Title: Mycobacterium tuberculosis groES, Co-chaperonin GroES

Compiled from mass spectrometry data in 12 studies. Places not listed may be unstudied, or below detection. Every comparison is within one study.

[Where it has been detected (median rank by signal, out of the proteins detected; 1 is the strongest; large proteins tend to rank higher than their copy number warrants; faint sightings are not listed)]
cultured cells  #4 of 2000 (11 studies, middle half 3 to 34)

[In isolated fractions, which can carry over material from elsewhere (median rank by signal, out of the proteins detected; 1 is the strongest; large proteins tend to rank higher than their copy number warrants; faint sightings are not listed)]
cultured cells, culture medium  #7 of 760 (2 studies, 2 to 12)

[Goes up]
culture filtrate of Mycobacterium tuberculosis clinical isolate S169 cultures | acid stress pH 4.5 vs pH 6.5 | 5.2-fold (n=3)